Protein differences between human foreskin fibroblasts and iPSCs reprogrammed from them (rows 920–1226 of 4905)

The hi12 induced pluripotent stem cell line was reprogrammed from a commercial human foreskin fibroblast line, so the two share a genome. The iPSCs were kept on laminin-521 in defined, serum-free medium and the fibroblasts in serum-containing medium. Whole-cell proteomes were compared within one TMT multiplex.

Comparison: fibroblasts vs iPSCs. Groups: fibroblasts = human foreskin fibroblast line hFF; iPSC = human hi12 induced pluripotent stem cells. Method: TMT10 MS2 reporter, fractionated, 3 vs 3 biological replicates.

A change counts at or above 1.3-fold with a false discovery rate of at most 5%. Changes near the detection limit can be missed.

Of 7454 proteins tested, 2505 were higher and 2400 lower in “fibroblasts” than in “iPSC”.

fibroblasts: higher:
- MAP6 (Microtubule-associated protein 6)	4.7x, q=0.0007
- SNX9 (Sorting nexin-9)	4.7x, q=3e-07
- PCDHGB4 (Protocadherin gamma-B4)	4.7x, q=2e-05
- TDRD7 (Tudor domain-containing protein 7)	4.7x, q=1e-05
- PRKACA (cAMP-dependent protein kinase catalytic subunit alpha)	4.6x, q=5e-06
- MROH1 (Maestro heat-like repeat-containing protein family member 1)	4.6x, q=2e-05
- COMT (Catechol O-methyltransferase)	4.6x, q=3e-06
- UAP1 (UDP-N-acetylhexosamine pyrophosphorylase)	4.6x, q=4e-07
- RIPOR1 (Rho family-interacting cell polarization regulator 1)	4.6x, q=7e-06
- SERPINB1 (Leukocyte elastase inhibitor)	4.6x, q=4e-06
- LAMTOR5 (Ragulator complex protein LAMTOR5)	4.6x, q=0.002
- PLOD3 (Multifunctional procollagen lysine hydroxylase and glycosyltransferase LH3)	4.6x, q=6e-07
- NQO1 (NAD(P)H dehydrogenase [quinone] 1)	4.6x, q=3e-07
- DNM1 (Dynamin-1)	4.6x, q=9e-06
- ASF1B (Histone chaperone ASF1B)	4.6x, q=2e-05
- CDKN1B (Cyclin-dependent kinase inhibitor 1B)	4.6x, q=0.0002
- PCDH18 (Protocadherin-18)	4.6x, q=7e-06
- TMX3 (Protein disulfide-isomerase TMX3)	4.6x, q=0.0002
- TPP1 (Tripeptidyl-peptidase 1)	4.5x, q=5e-06
- NBR1 (Next to BRCA1 gene 1 protein)	4.5x, q=1e-05
- EPG5 (Ectopic P granules protein 5 homolog)	4.5x, q=4e-05
- TMEM263 (Transmembrane protein 263)	4.5x, q=4e-05
- HRH1 (Histamine H1 receptor)	4.5x, q=0.002
- ECM1 (Extracellular matrix protein 1)	4.5x, q=0.0001
- TOM1 (Target of Myb1 membrane trafficking protein)	4.5x, q=1e-05
- STX12 (Syntaxin-12)	4.5x, q=2e-06
- AKR1C3 (Aldo-keto reductase family 1 member C3)	4.5x, q=2e-05
- PDLIM7 (PDZ and LIM domain protein 7)	4.5x, q=4e-07
- TAP1 (Antigen peptide transporter 1)	4.5x, q=5e-06
- TAP2 (Antigen peptide transporter 2)	4.5x, q=4e-06
- RAB29 (Ras-related protein Rab-7L1)	4.5x, q=2e-06
- TEX264 (Testis-expressed protein 264)	4.5x, q=6e-06
- PPP1R18 (Phostensin)	4.4x, q=0.0004
- CROT (Peroxisomal carnitine O-octanoyltransferase)	4.4x, q=6e-06
- P4HA1 (Prolyl 4-hydroxylase subunit alpha-1)	4.4x, q=0.0001
- TANGO2 (Transport and Golgi organization protein 2 homolog)	4.4x, q=1e-05
- SEC22B (Vesicle-trafficking protein SEC22b)	4.4x, q=3e-06
- ATP2B1 (Plasma membrane calcium-transporting ATPase 1)	4.4x, q=2e-06
- CCDC120 (Coiled-coil domain-containing protein 120)	4.4x, q=2e-05
- ADAMTSL4 (ADAMTS-like protein 4)	4.4x, q=0.0001
- LOXL3 (Lysyl oxidase homolog 3)	4.4x, q=8e-06
- CAPNS1 (Calpain small subunit 1)	4.4x, q=1e-06
- C11orf96 (Uncharacterized protein C11orf96)	4.4x, q=0.0002
- ERAP1 (Endoplasmic reticulum aminopeptidase 1)	4.4x, q=9e-07
- JUN (Transcription factor Jun)	4.4x, q=4e-05
- TBC1D2B (TBC1 domain family member 2B)	4.4x, q=1e-06
- ITGA2 (Integrin alpha-2)	4.4x, q=1e-05
- MATN2 (Matrilin-2)	4.4x, q=8e-06
- RGS10 (Regulator of G-protein signaling 10)	4.4x, q=1e-05
- GSTM4 (Glutathione S-transferase Mu 4)	4.4x, q=0.0003
- C1orf198 (Uncharacterized protein C1orf198)	4.4x, q=4e-07
- APBA1 (Amyloid-beta A4 precursor protein-binding family A member 1)	4.3x, q=5e-05
- AK1 (Adenylate kinase isoenzyme 1)	4.3x, q=9e-06
- HP1BP3 (Heterochromatin protein 1-binding protein 3)	4.3x, q=5e-05
- NEDD4 (E3 ubiquitin-protein ligase NEDD4)	4.3x, q=7e-05
- SRR (Serine racemase)	4.3x, q=4e-06
- CASP7 (Caspase-7)	4.3x, q=2e-06
- C11orf68 (UPF0696 protein C11orf68)	4.3x, q=1e-06
- DNASE1L1 (Deoxyribonuclease-1-like 1)	4.3x, q=0.0001
- GSDME (Gasdermin-E)	4.3x, q=1e-06
- CLEC11A (C-type lectin domain family 11 member A)	4.3x, q=3e-06
- RAB11FIP5 (Rab11 family-interacting protein 5)	4.3x, q=5e-06
- CTIF (CBP80/20-dependent translation initiation factor)	4.3x, q=4e-06
- HEXB (Beta-hexosaminidase subunit beta)	4.3x, q=1e-06
- ARHGEF19 (Rho guanine nucleotide exchange factor 19)	4.3x, q=9e-05
- STAT1 (Signal transducer and activator of transcription 1-alpha/beta)	4.3x, q=4e-07
- CALCOCO2 (Calcium-binding and coiled-coil domain-containing protein 2)	4.3x, q=6e-06
- LARP6 (La-related protein 6)	4.3x, q=3e-05
- CEBPB (CCAAT/enhancer-binding protein beta)	4.3x, q=3e-05
- CHMP3 (Charged multivesicular body protein 3)	4.3x, q=1e-05
- CDC42EP3 (Cdc42 effector protein 3)	4.3x, q=0.0002
- FHL1 (Four and a half LIM domains protein 1)	4.3x, q=5e-07
- RAI1 (Retinoic acid-induced protein 1)	4.2x, q=1e-05
- SERINC1 (Serine incorporator 1)	4.2x, q=6e-05
- HABP4 (Intracellular hyaluronan-binding protein 4)	4.2x, q=1e-05
- PLOD1 (Procollagen-lysine,2-oxoglutarate 5-dioxygenase 1)	4.2x, q=6e-05
- NOTCH2 (Neurogenic locus notch homolog protein 2)	4.2x, q=2e-06
- ERCC8 (DNA excision repair protein ERCC-8)	4.2x, q=0.001
- ERBIN (Erbin)	4.2x, q=4e-05
- PRSS12 (Neurotrypsin)	4.2x, q=5e-06
- OSBPL3 (Oxysterol-binding protein-related protein 3)	4.2x, q=1e-05
- ARPC1B (Actin-related protein 2/3 complex subunit 1B)	4.2x, q=4e-06
- SPRYD7 (SPRY domain-containing protein 7)	4.2x, q=1e-05
- TBCEL (Tubulin-specific chaperone cofactor E-like protein)	4.2x, q=0.005
- APOL2 (Apolipoprotein L2)	4.2x, q=2e-06
- PHLDA3 (Pleckstrin homology-like domain family A member 3)	4.2x, q=2e-06
- PRKAR1A (cAMP-dependent protein kinase type I-alpha regulatory subunit)	4.1x, q=1e-06
- MPZL1 (Myelin protein zero-like protein 1)	4.1x, q=9e-07
- SCAMP4 (Secretory carrier-associated membrane protein 4)	4.1x, q=4e-06
- STK25 (Serine/threonine-protein kinase 25)	4.1x, q=3e-06
- TRIO (Triple functional domain protein)	4.1x, q=1e-05
- NIPSNAP3A/NIPSNAP3B (Protein NipSnap homolog 3A)	4.1x, q=3e-05
- AKT3 (RAC-gamma serine/threonine-protein kinase)	4.1x, q=4e-05
- EGLN1 (Egl nine homolog 1)	4.1x, q=7e-06
- CAMK1 (Calcium/calmodulin-dependent protein kinase type 1)	4.1x, q=2e-05
- NFASC (Neurofascin)	4.1x, q=8e-07
- PPP1R9B (Neurabin-2)	4.1x, q=2e-06
- MOCS2 (Molybdopterin synthase catalytic subunit)	4.1x, q=1e-05
- CAT (Catalase)	4.1x, q=7e-07
- MOB3A (MOB kinase activator 3A)	4.1x, q=0.0002
- LIAT1 (Protein LIAT1)	4.1x, q=0.0001
- FOSB (Protein FosB)	4.1x, q=3e-05
- FAM120A (Constitutive coactivator of PPAR-gamma-like protein 1)	4.1x, q=1e-06
- IAH1 (Isoamyl acetate-hydrolyzing esterase 1 homolog)	4x, q=5e-06
- PHC2 (Polyhomeotic-like protein 2)	4x, q=0.006
- TMEM43 (Transmembrane protein 43)	4x, q=2e-05
- TOLLIP (Toll-interacting protein)	4x, q=3e-06
- GSTM2 (Glutathione S-transferase Mu 2)	4x, q=7e-07
- HPCAL1/HPCA (Hippocalcin-like protein 1)	4x, q=5e-05
- ITGB1 (Integrin beta-1)	4x, q=6e-07
- TRPM4 (Transient receptor potential cation channel subfamily M member 4)	4x, q=0.0005
- RELA (Transcription factor p65)	4x, q=7e-06
- NAGA (Alpha-N-acetylgalactosaminidase)	4x, q=1e-05
- PTX3 (Pentraxin-related protein PTX3)	4x, q=9e-06
- HEXA (Beta-hexosaminidase subunit alpha)	4x, q=1e-06
- PLOD2 (Procollagen-lysine,2-oxoglutarate 5-dioxygenase 2)	4x, q=5e-07
- ATP7A (Copper-transporting ATPase 1)	4x, q=3e-05
- RALB (Ras-related protein Ral-B)	4x, q=3e-06
- ESYT2 (Extended synaptotagmin-2)	4x, q=3e-06
- PARP9 (Protein mono-ADP-ribosyltransferase PARP9)	4x, q=1e-05
- P2RX4 (P2X purinoceptor 4)	4x, q=0.001
- ARFGAP3 (ADP-ribosylation factor GTPase-activating protein 3)	4x, q=1e-06
- RAP1B/RAP1BL (Ras-related protein Rap-1b)	4x, q=2e-05
- TUBB4A (Tubulin beta-4A chain)	4x, q=1e-05
- PEA15 (Astrocytic phosphoprotein PEA-15)	4x, q=3e-06
- PLPP3 (Phospholipid phosphatase 3)	4x, q=0.0001
- ARPC5 (Actin-related protein 2/3 complex subunit 5)	4x, q=4e-07
- NUCB2 (Nucleobindin-2)	3.9x, q=3e-06
- ANXA11 (Annexin A11)	3.9x, q=2e-06
- VAMP5 (Vesicle-associated membrane protein 5)	3.9x, q=2e-06
- ARHGAP18 (Rho GTPase-activating protein 18)	3.9x, q=1e-05
- IQGAP3 (Ras GTPase-activating-like protein IQGAP3)	3.9x, q=2e-06
- VAMP2 (Vesicle-associated membrane protein 2)	3.9x, q=0.0005
- STAT6 (Signal transducer and activator of transcription 6)	3.9x, q=0.0002
- IFI35 (Interferon-induced 35 kDa protein)	3.9x, q=7e-05
- TTL (Tubulin--tyrosine ligase)	3.9x, q=0.001
- LAMP1 (Lysosome-associated membrane glycoprotein 1)	3.9x, q=2e-06
- MPRIP (Myosin phosphatase Rho-interacting protein)	3.9x, q=5e-06
- WASHC2A (WASH complex subunit 2A)	3.9x, q=0.0004
- PDGFRA (Platelet-derived growth factor receptor alpha)	3.9x, q=0.02
- SDCBP (Syntenin-1)	3.9x, q=0.0004
- PPP1R12B (Protein phosphatase 1 regulatory subunit 12B)	3.9x, q=2e-05
- LRP1 (Prolow-density lipoprotein receptor-related protein 1)	3.9x, q=6e-07
- TK2 (Thymidine kinase 2, mitochondrial)	3.9x, q=3e-05
- TBL2 (Transducin beta-like protein 2)	3.9x, q=2e-06
- CMPK1 (UMP-CMP kinase)	3.9x, q=4e-07
- SPCS1 (Signal peptidase complex subunit 1)	3.9x, q=0.02
- CALB2 (Calretinin)	3.9x, q=5e-05
- SUN2 (SUN domain-containing protein 2)	3.9x, q=5e-06
- XYLT1 (Xylosyltransferase 1)	3.9x, q=0.0009
- HGFAC (Hepatocyte growth factor activator serine protease)	3.9x, q=3e-05
- PLCD1 (1-phosphatidylinositol 4,5-bisphosphate phosphodiesterase delta-1)	3.9x, q=8e-06
- ERO1A (ERO1-like protein alpha)	3.9x, q=1e-06

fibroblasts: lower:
- PLCXD1 (PI-PLC X domain-containing protein 1)	3x, q=0.0003
- HSPD1 (60 kDa heat shock protein, mitochondrial)	3x, q=2e-06
- ARL14EP (ARL14 effector protein)	3x, q=6e-05
- CDC123 (Translation initiation factor eIF2 assembly protein)	3x, q=1e-05
- ROR1 (Inactive tyrosine-protein kinase transmembrane receptor ROR1)	3x, q=4e-05
- TCF7L2 (Transcription factor 7-like 2)	3x, q=3e-05
- SIRT1 (NAD-dependent protein deacetylase sirtuin-1)	3x, q=1e-06
- TFAM (Transcription factor A, mitochondrial)	3x, q=5e-06
- FGD4 (FYVE, RhoGEF and PH domain-containing protein 4)	3x, q=3e-06
- RIF1 (Telomere-associated protein RIF1)	3x, q=2e-06
- FANCG (Fanconi anemia group G protein)	3x, q=0.005
- IGFBP2 (Insulin-like growth factor-binding protein 2)	3x, q=4e-06
- SSBP3 (Single-stranded DNA-binding protein 3)	3x, q=3e-05
- ZMYND8 (MYND-type zinc finger-containing chromatin reader ZMYND8)	3x, q=1e-05
- QSER1 (Glutamine and serine-rich protein 1)	3x, q=5e-05
- PDCD2 (Programmed cell death protein 2)	3x, q=1e-06
- POLRMT (DNA-directed RNA polymerase, mitochondrial)	3x, q=2e-05
- MCM3 (DNA replication licensing factor MCM3)	3x, q=5e-06
- CENPH (Centromere protein H)	3x, q=7e-05
- RPRD1A (Regulation of nuclear pre-mRNA domain-containing protein 1A)	3x, q=3e-06
- DNAJA4 (DnaJ homolog subfamily A member 4)	3x, q=4e-05
- COA1 (Cytochrome c oxidase assembly factor 1 homolog)	3x, q=9e-05
- FANCD2 (Fanconi anemia group D2 protein)	3x, q=2e-05
- CDC25C (M-phase inducer phosphatase 3)	3x, q=5e-05
- FAM83D (Protein FAM83D)	3x, q=7e-05
- GINS1 (DNA replication complex GINS protein PSF1)	3x, q=6e-06
- TFB2M (Dimethyladenosine transferase 2, mitochondrial)	3x, q=9e-06
- ORC5 (Origin recognition complex subunit 5)	3x, q=6e-06
- SETDB1 (Histone-lysine N-methyltransferase SETDB1)	3x, q=6e-06
- SERF1A (Small EDRK-rich factor 1)	2.9x, q=2e-05
- ELMO1 (Engulfment and cell motility protein 1)	2.9x, q=0.0002
- SIX4 (Homeobox protein SIX4)	2.9x, q=3e-05
- HMGB3 (High mobility group protein B3)	2.9x, q=3e-05
- NOLC1 (Nucleolar and coiled-body phosphoprotein 1)	2.9x, q=1e-06
- TRAF4 (TNF receptor-associated factor 4)	2.9x, q=0.0002
- AKAP1 (A-kinase anchor protein 1, mitochondrial)	2.9x, q=1e-05
- MTA3 (Metastasis-associated protein MTA3)	2.9x, q=0.0002
- EHMT1 ([histone H3]-lysine(9) N-methyltransferase)	2.9x, q=1e-05
- WDHD1 (WD repeat and HMG-box DNA-binding protein 1)	2.9x, q=2e-06
- WNK2 (Serine/threonine-protein kinase WNK2)	2.9x, q=1e-05
- YJU2 (Splicing factor YJU2)	2.9x, q=3e-05
- H3-3A (Histone H3.3)	2.9x, q=5e-06
- CLNS1A (Methylosome subunit pICln)	2.9x, q=7e-05
- ZFAND5 (AN1-type zinc finger protein 5)	2.9x, q=3e-05
- ACAT2 (Acetyl-CoA acetyltransferase, cytosolic)	2.9x, q=9e-06
- NDC1 (Nucleoporin NDC1)	2.9x, q=0.002
- SUV39H2 (Histone-lysine N-methyltransferase SUV39H2)	2.9x, q=5e-05
- RHPN2/RHPN2P1 (Rhophilin-2)	2.9x, q=2e-05
- NT5DC1 (5'-nucleotidase domain-containing protein 1)	2.9x, q=2e-05
- ING5 (Inhibitor of growth protein 5)	2.9x, q=9e-05
- SLC25A29 (Mitochondrial basic amino acids transporter)	2.9x, q=0.0001
- AFM (Afamin)	2.9x, q=0.0001
- STRBP (Spermatid perinuclear RNA-binding protein)	2.9x, q=3e-05
- KIF5A (Kinesin heavy chain isoform 5A)	2.9x, q=5e-06
- NGFR (Tumor necrosis factor receptor superfamily member 16)	2.9x, q=0.0005
- CA2 (Carbonic anhydrase 2)	2.9x, q=3e-05
- PRKCB (Protein kinase C beta type)	2.9x, q=2e-05
- AGTPBP1 (Cytosolic carboxypeptidase 1)	2.9x, q=5e-05
- NOA1 (Nitric oxide-associated protein 1)	2.9x, q=2e-05
- RREB1 (Ras-responsive element-binding protein 1)	2.9x, q=0.001
- BRWD1 (Bromodomain and WD repeat-containing protein 1)	2.8x, q=9e-06
- ALAS1 (5-aminolevulinate synthase, non-specific, mitochondrial)	2.8x, q=0.04
- SC5D (Lathosterol oxidase)	2.8x, q=1e-05
- SLC27A3 (Long-chain fatty acid transport protein 3)	2.8x, q=0.004
- ABRACL (Costars family protein ABRACL)	2.8x, q=8e-06
- ORC2 (Origin recognition complex subunit 2)	2.8x, q=5e-05
- NINL (Ninein-like protein)	2.8x, q=0.0003
- NACC1 (Nucleus accumbens-associated protein 1)	2.8x, q=7e-05
- H7C0C1 (ATP synthase peripheral stalk subunit OSCP, mitochondrial)	2.8x, q=4e-05
- SLC2A1 (Solute carrier family 2, facilitated glucose transporter member 1)	2.8x, q=0.0002
- ZNF770 (Zinc finger protein 770)	2.8x, q=2e-05
- ORC6 (Origin recognition complex subunit 6)	2.8x, q=0.0001
- SLC1A1 (Excitatory amino acid transporter 3)	2.8x, q=0.03
- PPAT (Amidophosphoribosyltransferase)	2.8x, q=7e-06
- CHAF1B (Chromatin assembly factor 1 subunit B)	2.8x, q=2e-05
- NEFM (Neurofilament medium polypeptide)	2.8x, q=3e-06
- DLG3 (Disks large homolog 3)	2.8x, q=9e-05
- FADS2 (Acyl-CoA 6-desaturase)	2.8x, q=6e-06
- MCM2 (DNA replication licensing factor MCM2)	2.8x, q=5e-06
- FLVCR1 (Choline/ethanolamine transporter FLVCR1)	2.8x, q=1e-05
- TGS1 (Trimethylguanosine synthase)	2.8x, q=0.0001
- CPAP (Centrosomal P4.1-associated protein)	2.8x, q=4e-05
- EXTL3 (Exostosin-like 3)	2.8x, q=7e-06
- KIAA1671 (Uncharacterized protein KIAA1671)	2.8x, q=4e-05
- KRT18 (Keratin, type I cytoskeletal 18)	2.8x, q=2e-06
- SEPTIN10 (Septin-10)	2.8x, q=0.0003
- TCF3 (Transcription factor E2-alpha)	2.8x, q=7e-06
- IQGAP2 (Ras GTPase-activating-like protein IQGAP2)	2.8x, q=7e-06
- KNSTRN (Small kinetochore-associated protein)	2.8x, q=3e-06
- PASK (PAS domain-containing serine/threonine-protein kinase)	2.8x, q=0.001
- ST6GAL1 (Beta-galactoside alpha-2,6-sialyltransferase 1)	2.8x, q=0.005
- ASF1A (Histone chaperone ASF1A)	2.8x, q=3e-05
- HMGN3 (High mobility group nucleosome-binding domain-containing protein 3)	2.8x, q=0.0004
- SPDL1 (Protein Spindly)	2.8x, q=1e-05
- RHOF (Rho-related GTP-binding protein RhoF)	2.8x, q=0.008
- GON4L (GON-4-like protein)	2.8x, q=0.001
- THUMPD2 (U6 snRNA (guanine-N(2))-methyltransferase THUMPD2)	2.8x, q=3e-05
- SFXN2 (Sideroflexin-2)	2.8x, q=0.0001
- SNAPC4 (snRNA-activating protein complex subunit 4)	2.8x, q=0.0001
- RAB11FIP1 (Rab11 family-interacting protein 1)	2.7x, q=7e-06
- MCM4 (DNA replication licensing factor MCM4)	2.7x, q=0.0001
- JADE3 (Protein Jade-3)	2.7x, q=7e-05
- TMA16 (Translation machinery-associated protein 16)	2.7x, q=5e-06
- POLR3H (DNA-directed RNA polymerase III subunit RPC8)	2.7x, q=0.0001
- CCDC117 (Coiled-coil domain-containing protein 117)	2.7x, q=0.001
- SMARCAD1 (SWI/SNF-related matrix-associated actin-dependent regulator of chromatin subfamily A containing DEAD/H box 1)	2.7x, q=3e-06
- OGFOD1 (Prolyl 3-hydroxylase OGFOD1)	2.7x, q=3e-06
- RSL24D1 (Probable ribosome biogenesis protein RLP24)	2.7x, q=1e-05
- TFDP2 (Transcription factor Dp-2)	2.7x, q=0.0002
- GFPT2 (Glutamine--fructose-6-phosphate aminotransferase [isomerizing] 2)	2.7x, q=0.0005
- GDAP1 (Ganglioside-induced differentiation-associated protein 1)	2.7x, q=4e-06
- SQLE (Squalene monooxygenase)	2.7x, q=3e-06
- SHPRH (E3 ubiquitin-protein ligase SHPRH)	2.7x, q=0.002
- ERVK3-1 (Endogenous retrovirus group K3 member 1)	2.7x, q=0.02
- SNAPC3 (snRNA-activating protein complex subunit 3)	2.7x, q=0.0001
- STK33 (Serine/threonine-protein kinase 33)	2.7x, q=9e-05
- CORO1A (Coronin-1A)	2.7x, q=3e-06
- TUBB2B (Tubulin beta-2B chain)	2.7x, q=0.0005
- SECISBP2 (Selenocysteine insertion sequence-binding protein 2)	2.7x, q=5e-05
- CLSPN (Claspin)	2.7x, q=0.0002
- RPUSD4 (Pseudouridylate synthase RPUSD4, mitochondrial)	2.7x, q=0.004
- RUNX1T1/CBFA2T3 (Protein CBFA2T1)	2.7x, q=6e-05
- DDX49 (Probable ATP-dependent RNA helicase DDX49)	2.7x, q=0.0009
- ZNF8 (Zinc finger protein 8)	2.7x, q=0.002
- HDAC2 (Histone deacetylase 2)	2.7x, q=3e-06
- MKI67 (Proliferation marker protein Ki-67)	2.7x, q=5e-06
- BPTF (Nucleosome-remodeling factor subunit BPTF)	2.7x, q=2e-06
- L2HGDH (L-2-hydroxyglutarate dehydrogenase, mitochondrial)	2.7x, q=3e-05
- PDF (Peptide deformylase, mitochondrial)	2.7x, q=2e-05
- PRXL2A (Peroxiredoxin-like 2A)	2.7x, q=6e-06
- NFXL1 (NF-X1-type zinc finger protein NFXL1)	2.7x, q=2e-06
- KLHL25 (Kelch-like protein 25)	2.7x, q=0.0009
- CEP85 (Centrosomal protein of 85 kDa)	2.7x, q=6e-06
- PAICS (Bifunctional phosphoribosylaminoimidazole carboxylase/phosphoribosylaminoimidazole succinocarboxamide synthetase)	2.6x, q=9e-07
- FAM136A (Protein FAM136A)	2.6x, q=9e-06
- RMI1 (RecQ-mediated genome instability protein 1)	2.6x, q=0.005
- ID1 (DNA-binding protein inhibitor ID-1)	2.6x, q=2e-05
- GINS4 (DNA replication complex GINS protein SLD5)	2.6x, q=7e-06
- HAUS1 (HAUS augmin-like complex subunit 1)	2.6x, q=0.0001
- ID3 (DNA-binding protein inhibitor ID-3)	2.6x, q=0.002
- WDR74 (WD repeat-containing protein 74)	2.6x, q=5e-06
- LARGE2 (Xylosyl- and glucuronyltransferase LARGE2)	2.6x, q=0.001
- MIX23 (Protein MIX23)	2.6x, q=0.0005
- ITPK1 (Inositol-tetrakisphosphate 1-kinase)	2.6x, q=2e-05
- PRORP (Mitochondrial ribonuclease P catalytic subunit)	2.6x, q=6e-06
- SET/SETSIP (Protein SET)	2.6x, q=1e-05
- PARP2 (Poly [ADP-ribose] polymerase 2)	2.6x, q=2e-06
- TBRG4 (FAST kinase domain-containing protein 4)	2.6x, q=4e-06
- ZNF616 (Zinc finger protein 616)	2.6x, q=0.0002
- LIAS (Lipoyl synthase, mitochondrial)	2.6x, q=0.0003
- CTDSPL2 (CTD small phosphatase-like protein 2)	2.6x, q=0.0004
- CETN3 (Centrin-3)	2.6x, q=3e-05
- METTL8 (tRNA N(3)-cytidine methyltransferase METTL8, mitochondrial)	2.6x, q=0.0003
- ABCC5 (ATP-binding cassette sub-family C member 5)	2.6x, q=4e-05